**Oryza sativa rpl14, Large ribosomal subunit protein uL14c**

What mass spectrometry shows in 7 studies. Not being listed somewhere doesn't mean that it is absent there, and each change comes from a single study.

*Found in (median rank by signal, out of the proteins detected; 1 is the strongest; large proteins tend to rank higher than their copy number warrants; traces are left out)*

• leaf — rank 690 of 6200 (5 studies, 310 to 1700)
• seedling — rank 810 of 4200 (1 study)
• shoot — rank 1100 of 4300 (1 study)
• shoot (Oryza sativa with Rhizoctonia solani) — rank 1100 of 4300 (1 study)

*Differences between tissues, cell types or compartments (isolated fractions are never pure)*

• seed vs leaf — Oryza sativa — 33-fold lower (n=3)